Sus scrofa NP_001258644.1, laminin subunit gamma-1 precursor

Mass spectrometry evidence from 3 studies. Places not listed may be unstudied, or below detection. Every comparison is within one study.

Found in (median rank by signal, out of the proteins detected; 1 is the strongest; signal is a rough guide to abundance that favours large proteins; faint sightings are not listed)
• skeletal muscle (thigh); no. 120 of 1700 (1 study)
• skeletal muscle (upper arm); no. 140 of 1600 (1 study)
• heart; no. 140 of 1300 (2 studies, 130 to 160)
• skeletal muscle; no. 210 of 1800 (2 studies, 170 to 250)
• biceps femoris muscle; no. 210 of 910 (1 study)
• triceps brachii muscle; no. 220 of 950 (1 study)

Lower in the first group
• satellite cells isolated from skeletal muscle of 3-day-old pigs and expanded in culture; differentiated vs proliferating, DMD: 1.5× (n=4)
• skeletal muscle of domestic pigs; DMD exon 52 deletion vs wild type, 4 months old: 1.5× (n=4)